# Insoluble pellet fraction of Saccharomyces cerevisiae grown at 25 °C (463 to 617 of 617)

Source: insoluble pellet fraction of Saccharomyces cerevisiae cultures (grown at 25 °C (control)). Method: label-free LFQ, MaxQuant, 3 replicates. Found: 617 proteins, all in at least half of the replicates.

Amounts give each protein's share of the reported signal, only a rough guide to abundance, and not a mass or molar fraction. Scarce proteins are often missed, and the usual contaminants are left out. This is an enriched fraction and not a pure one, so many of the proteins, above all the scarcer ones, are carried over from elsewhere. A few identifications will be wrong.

Carboxypeptidase S (CPS1): 68 ppm, known location: vacuole; Ubiquitin carboxyl-terminal hydrolase RPN11 (RPN11): 68 ppm; RuvB-like protein 1 (RVB1): 67 ppm, detected in 2 of 3, known location: nucleus; Ribosome biogenesis protein RLP24 (RLP24): 66 ppm, known location: cytoplasm and nucleus; Pescadillo homolog (NOP7): 66 ppm, detected in 2 of 3, known location: nucleus and nucleolus; rRNA-processing protein EBP2 (EBP2): 66 ppm, known location: nucleus and nucleolus; Isocitrate dehydrogenase [NAD] subunit 1, mitochondrial (IDH1): 65 ppm, detected in 2 of 3, known location: mitochondrion; Uncharacterized protein MRP8 (MRP8): 64 ppm, detected in 2 of 3, known location: cytoplasm; V-type proton ATPase subunit d (VMA6): 64 ppm, detected in 2 of 3, known location: vacuole; 26S proteasome regulatory subunit RPN1 (RPN1): 63 ppm; UDP-N-acetylglucosamine pyrophosphorylase (QRI1): 63 ppm, known location: cytoplasm; Pyrroline-5-carboxylate reductase (PRO3): 62 ppm, detected in 2 of 3; Ribosome biogenesis protein ENP2 (ENP2): 62 ppm, known location: nucleus and nucleolus; Glutathione peroxidase-like peroxiredoxin 2 (GPX2): 62 ppm, known location: cytoplasm and nucleus; 26S proteasome regulatory subunit RPN10 (RPN10): 61 ppm; 3-isopropylmalate dehydratase (LEU1): 60 ppm, detected in 2 of 3; Nucleolar GTP-binding protein 1 (NOG1): 60 ppm, detected in 2 of 3, known location: nucleus and nucleolus; Dihydrolipoyllysine-residue acetyltransferase component of pyruvate dehydrogenase complex, mitochondrial (LAT1): 59 ppm, known location: mitochondrion; ATP-dependent bile acid permease (YBT1): 59 ppm, detected in 2 of 3, known location: vacuole; Serine/threonine-protein phosphatase PP1-2 (GLC7): 58 ppm, detected in 2 of 3, known location: cytoplasm and nucleus; ARF guanine-nucleotide exchange factor 2 (GEA2): 58 ppm, detected in 2 of 3, known location: cytoplasm and cytosol; Uncharacterized protein YGR130C (YGR130C): 58 ppm, detected in 2 of 3; Proliferating cell nuclear antigen (POL30): 57 ppm, detected in 2 of 3, known location: nucleus; Arginine biosynthesis bifunctional protein ArgJ, mitochondrial (ARG7): 57 ppm, detected in 2 of 3, known location: mitochondrion.
Glucokinase-1 (GLK1): 57 ppm, detected in 2 of 3; Large ribosomal subunit protein eL24B (RPL24B): 54 ppm, known location: cytoplasm; Nucleoside transporter FUN26 (FUN26): 54 ppm, known location: membrane; Multifunctional tryptophan biosynthesis protein (TRP3): 53 ppm, detected in 2 of 3; Alpha,alpha-trehalose-phosphate synthase [UDP-forming] 56 kDa subunit (TPS1): 53 ppm, known location: cytoplasm; Heat shock protein 104 (HSP104): 53 ppm, detected in 2 of 3, known location: cytoplasm and nucleus; Histone-lysine N-methyltransferase, H3 lysine-36 specific (SET2): 53 ppm, detected in 2 of 3, known location: nucleus and chromosome; Arginase (CAR1): 52 ppm, detected in 2 of 3; U3 small nucleolar RNA-associated protein 15 (UTP15): 52 ppm, known location: nucleus and nucleolus; ER-localized J domain-containing protein 5 (ERJ5): 51 ppm, known location: endoplasmic reticulum; S-(hydroxymethyl)glutathione dehydrogenase (SFA1): 51 ppm, detected in 2 of 3, known location: cytoplasm and mitochondrion; Ribosome biogenesis protein RLP7 (RLP7): 51 ppm, detected in 2 of 3, known location: nucleus and nucleolus; DNA topoisomerase 2 (TOP2): 50 ppm, known location: nucleus; Phospholipid-transporting ATPase DNF1 (DNF1): 50 ppm, known location: cell membrane and endosome membrane; Nucleoporin NUP170 (NUP170): 50 ppm, detected in 2 of 3, known location: nucleus and nuclear pore complex; Calcium-transporting ATPase 1 (PMR1): 48 ppm, known location: Golgi; Uncharacterized glycosyl hydrolase YBR056W (YBR056W): 47 ppm, detected in 2 of 3, known location: mitochondrion; Nucleoside diphosphate kinase (YNK1): 47 ppm, detected in 2 of 3, known location: cytoplasm and mitochondrion; DNA-directed RNA polymerase I subunit RPA43 (RPA43): 47 ppm, detected in 2 of 3, known location: nucleus and nucleolus; Ribonucleoside-diphosphate reductase large chain 1 (RNR1): 47 ppm, detected in 2 of 3, known location: cytoplasm; Pyruvate carboxylase 2 (PYC2): 47 ppm, known location: cytoplasm; D-arabinose dehydrogenase [NAD(P)+] heavy chain (ARA1): 46 ppm, detected in 2 of 3, known location: cytoplasm; Glucan 1,3-beta-glucosidase (BGL2): 46 ppm, known location: secreted and cell wall; Metal resistance protein YCF1 (YCF1): 45 ppm, detected in 2 of 3, known location: vacuole.
RNA polymerase II degradation factor 1 (DEF1): 45 ppm, detected in 2 of 3, known location: cytoplasm and nucleus; Phosphopantothenoylcysteine decarboxylase subunit SIS2 (SIS2): 44 ppm, known location: nucleus and cytoplasm; Eukaryotic peptide chain release factor GTP-binding subunit (SUP35): 44 ppm, known location: cytoplasm; Actin-related protein 2/3 complex subunit 2 (ARC35): 44 ppm, detected in 2 of 3, known location: cytoplasm and cytoskeleton; D-arabinono-1,4-lactone oxidase (ALO1): 44 ppm, detected in 2 of 3, known location: mitochondrion; Importin beta-like protein KAP122 (KAP122): 44 ppm, known location: nucleus; Cell wall protein CWP1 (CWP1): 44 ppm, detected in 2 of 3, known location: secreted and cell wall; Phosphoribosylaminoimidazole carboxylase (ADE2): 43 ppm, detected in 2 of 3; Protein HMF1 (HMF1): 43 ppm, detected in 2 of 3, known location: cytoplasm and nucleus; Bifunctional purine biosynthesis protein ADE16 (ADE16): 43 ppm, detected in 2 of 3, known location: cytoplasm and cytosol; Mitochondrial import inner membrane translocase subunit TIM50 (TIM50): 43 ppm, detected in 2 of 3, known location: mitochondrion; Phosphatidylinositol-3-phosphatase SAC1 (SAC1): 43 ppm, known location: endoplasmic reticulum and Golgi; Calcium-transporting ATPase 2 (PMC1): 43 ppm, known location: vacuole; Importin subunit beta-3 (PSE1): 42 ppm, detected in 2 of 3, known location: cytoplasm and nucleus; Mitochondrial import receptor subunit TOM22 (TOM22): 42 ppm, detected in 2 of 3, known location: mitochondrion; Anthranilate synthase component 1 (TRP2): 42 ppm; Essential nuclear protein 1 (ENP1): 42 ppm, detected in 2 of 3, known location: cytoplasm and nucleus; ATP phosphoribosyltransferase (HIS1): 42 ppm, known location: cytoplasm; Clathrin light chain (CLC1): 41 ppm, detected in 2 of 3, known location: cytoplasmic vesicle membrane and membrane; Chromatin structure-remodeling complex subunit RSC2 (RSC2): 41 ppm, detected in 2 of 3, known location: nucleus; RuvB-like protein 2 (RVB2): 41 ppm, detected in 2 of 3, known location: nucleus and nucleoplasm; Saccharopine dehydrogenase [NADP(+), L-glutamate-forming] (LYS9): 41 ppm, detected in 2 of 3; Alanine/arginine aminopeptidase (AAP1): 41 ppm; Chromatin structure-remodeling complex protein RSC3 (RSC3): 39 ppm, detected in 2 of 3, known location: nucleus.
Histone H1 (HHO1): 39 ppm, detected in 2 of 3, known location: nucleus and chromosome; Potassium-activated aldehyde dehydrogenase, mitochondrial (ALD4): 39 ppm, detected in 2 of 3, known location: mitochondrion; Vacuolar amino acid transporter 3 (AVT3): 39 ppm, known location: vacuole; Nucleolar pre-ribosomal-associated protein 2 (URB2): 39 ppm, detected in 2 of 3, known location: nucleus and nucleolus; Ribose-phosphate pyrophosphokinase 1 (PRS1): 39 ppm, detected in 2 of 3, known location: cytoplasm; ADP-ribose pyrophosphatase (YSA1): 38 ppm, detected in 2 of 3; Phosphoglucomutase 1 (PGM1): 37 ppm, detected in 2 of 3, known location: cytoplasm; Cysteine--tRNA ligase (YNL247W): 37 ppm; Hsp90 co-chaperone Cdc37 (CDC37): 37 ppm, detected in 2 of 3, known location: cytoplasm; Phosphopantetheine adenylyltransferase (CAB4): 37 ppm, known location: cytoplasm and nucleus; Endoplasmic reticulum vesicle protein 25 (ERV25): 37 ppm, detected in 2 of 3, known location: endoplasmic reticulum and Golgi; rRNA processing protein RCL1 (RCL1): 35 ppm, detected in 2 of 3, known location: nucleus and nucleolus; Tricalbin-1 (TCB1): 35 ppm, detected in 2 of 3, known location: cell membrane and endoplasmic reticulum; Cruciform DNA-recognizing protein 1 (CRP1): 35 ppm; 26S proteasome regulatory subunit 7 homolog (RPT1): 35 ppm, detected in 2 of 3, known location: cytoplasm and nucleus; Pore membrane protein of 33 kDa (POM33): 35 ppm, detected in 2 of 3, known location: endoplasmic reticulum and nucleus; Partitioning protein REP1 (REP1): 34 ppm, detected in 2 of 3, known location: nucleus; Ribonuclease P/MRP protein subunit RPP1 (RPP1): 34 ppm, detected in 2 of 3, known location: nucleus; Homoisocitrate dehydrogenase, mitochondrial (LYS12): 34 ppm, known location: mitochondrion; NADPH-dependent 1-acyldihydroxyacetone phosphate reductase (AYR1): 34 ppm, detected in 2 of 3, known location: lipid droplet and mitochondrion; Riboflavin kinase (FMN1): 34 ppm, detected in 2 of 3, known location: microsome and mitochondrion; Multisite-specific tRNA:(cytosine-C(5))-methyltransferase (NCL1): 34 ppm, known location: nucleus and nucleolus; Ribose-phosphate pyrophosphokinase 5 (PRS5): 33 ppm, detected in 2 of 3, known location: cytoplasm; Amidophosphoribosyltransferase (ADE4): 33 ppm, detected in 2 of 3.
Deoxyuridine 5'-triphosphate nucleotidohydrolase (DUT1): 33 ppm; Transcription elongation factor SPT6 (SPT6): 32 ppm, detected in 2 of 3, known location: nucleus and chromosome; Flavoprotein-like protein YCP4 (YCP4): 32 ppm, known location: cytoplasm and membrane raft; Actin-interacting protein 1 (AIP1): 32 ppm, detected in 2 of 3, known location: cytoplasm and cytoskeleton; Ubiquitin carboxyl-terminal hydrolase 15 (UBP15): 32 ppm, detected in 2 of 3, known location: cytoplasm and cytosol; ATP-dependent RNA helicase MSS116, mitochondrial (MSS116): 32 ppm, detected in 2 of 3, known location: mitochondrion; Pre-rRNA-processing protein ESF1 (ESF1): 31 ppm, detected in 2 of 3, known location: nucleus and nucleolus; [NU+] prion formation protein 1 (NEW1): 31 ppm, known location: cytoplasm and nucleus; Cell division control protein 12 (CDC12): 31 ppm, detected in 2 of 3, known location: membrane and bud neck; Chromatin structure-remodeling complex protein RSC8 (RSC8): 30 ppm, detected in 2 of 3, known location: nucleus; Large ribosomal subunit protein bL12m (MNP1): 30 ppm, detected in 2 of 3, known location: mitochondrion; Protein THO1 (THO1): 30 ppm, detected in 2 of 3; Inosine-5'-monophosphate dehydrogenase 2 (IMD2): 29 ppm, detected in 2 of 3, known location: cytoplasm; Eukaryotic translation initiation factor 6 (TIF6): 29 ppm, detected in 2 of 3, known location: cytoplasm and nucleus; Eukaryotic translation initiation factor 3 subunit C (NIP1): 28 ppm, known location: cytoplasm; cAMP-dependent protein kinase regulatory subunit (BCY1): 28 ppm, known location: cytoplasm and nucleus; Phosphoribosylglycinamide formyltransferase (ADE8): 28 ppm; Vesicular-fusion protein SEC18 (SEC18): 27 ppm, detected in 2 of 3, known location: cytoplasm; mRNA-capping enzyme subunit beta (CET1): 27 ppm, detected in 2 of 3, known location: nucleus; Probable metalloprotease ARX1 (ARX1): 27 ppm, detected in 2 of 3, known location: cytoplasm and nucleus; Inositol monophosphatase 2 (INM2): 26 ppm, detected in 2 of 3; Clustered mitochondria protein 1 (CLU1): 26 ppm, detected in 2 of 3, known location: cytoplasm; Phosphoglucomutase 2 (PGM2): 25 ppm, known location: cytoplasm; Pumilio homology domain family member 6 (PUF6): 25 ppm, detected in 2 of 3, known location: bud tip and nucleus.
ATP-dependent RNA helicase DBP10 (DBP10): 25 ppm, detected in 2 of 3, known location: nucleus and nucleolus; Homocitrate dehydratase, mitochondrial (ACO2): 24 ppm, detected in 2 of 3, known location: mitochondrion; Cytochrome b-c1 complex subunit 2, mitochondrial (QCR2): 24 ppm, detected in 2 of 3, known location: mitochondrion; LAS seventeen-binding protein 1 (LSB1): 23 ppm, detected in 2 of 3, known location: cytoplasm and nucleus; Serine/threonine-protein kinase TOR2 (TOR2): 23 ppm, detected in 2 of 3, known location: cell membrane and vacuole; Heme A synthase COX15 (COX15): 23 ppm, detected in 2 of 3, known location: mitochondrion; Protein SVP26 (SVP26): 22 ppm, detected in 2 of 3, known location: Golgi; Bile pigment transporter 1 (BPT1): 22 ppm, detected in 2 of 3, known location: vacuole; Transposon Ty2-GR1 Gag-Pol polyprotein (TY2B-GR1/TY2B-B/TY2B-GR2/…): 22 ppm, detected in 2 of 3, known location: cytoplasm and nucleus; ATP-dependent RNA helicase DBP5 (DBP5): 22 ppm, detected in 2 of 3, known location: cytoplasm and nucleus; Cell division control protein 11 (CDC11): 21 ppm, detected in 2 of 3, known location: membrane and bud neck; Protein transport protein SEC31 (SEC31): 20 ppm, detected in 2 of 3, known location: cytoplasmic vesicle and copii-coated vesicle membrane; Multisubstrate pseudouridine synthase 7 (PUS7): 20 ppm, detected in 2 of 3, known location: nucleus and cytoplasm; Protein kinase-like protein SCY1 (SCY1): 20 ppm, detected in 2 of 3; Dihydroorotase (URA4): 19 ppm, detected in 2 of 3; Phosphatidylglycerol/phosphatidylinositol transfer protein (NPC2): 19 ppm, detected in 2 of 3, known location: vacuole; DNA-directed RNA polymerase II subunit RPB2 (RPB2): 18 ppm, detected in 2 of 3, known location: nucleus; RNA cytidine acetyltransferase (KRE33): 18 ppm, detected in 2 of 3, known location: nucleus and nucleolus; Dolichyl-diphosphooligosaccharide--protein glycosyltransferase subunit STT3 (STT3): 18 ppm, detected in 2 of 3, known location: endoplasmic reticulum; General transcriptional corepressor CYC8 (CYC8): 16 ppm, detected in 2 of 3, known location: nucleus; Nucleoporin POM152 (POM152): 16 ppm, detected in 2 of 3, known location: nucleus and nuclear pore complex; DNA-directed RNA polymerase III subunit RPC3 (RPC82): 15 ppm, detected in 2 of 3, known location: cytoplasm and nucleus; Tubulin alpha-3 chain (TUB3): 15 ppm, detected in 2 of 3, known location: cytoplasm and cytoskeleton; Omega-amidase NIT3 (NIT3): 15 ppm, detected in 2 of 3.
Synaptobrevin homolog YKT6 (YKT6): 13 ppm, detected in 2 of 3, known location: cell membrane; Coronin-like protein (CRN1): 12 ppm, detected in 2 of 3; Mannosyl phosphorylinositol ceramide synthase regulatory protein CSG2 (CSG2): 12 ppm, detected in 2 of 3, known location: endoplasmic reticulum; G2/mitotic-specific cyclin-2 (CLB2): 11 ppm, detected in 2 of 3; NET1-associated nuclear protein 1 (NAN1): 11 ppm, detected in 2 of 3, known location: nucleus and nucleolus; DNA topoisomerase 1 (TOP1): 11 ppm, known location: nucleus and nucleolus; Myosin tail region-interacting protein MTI1 (BBC1): 11 ppm, detected in 2 of 3, known location: cytoplasm and cytoskeleton; Cell wall mannoprotein HSP150 (HSP150): 9.8 ppm, detected in 2 of 3, known location: secreted and cell wall; Protein-lysine N-methyltransferase EFM4 (EFM4): 7.6 ppm, detected in 2 of 3, known location: cytoplasm; DNA polymerase alpha subunit B (POL12): 5.5 ppm, detected in 2 of 3, known location: nucleus; Proteasome component ECM29 (ECM29): 5.4 ppm, detected in 2 of 3, known location: cytoplasm and nucleus.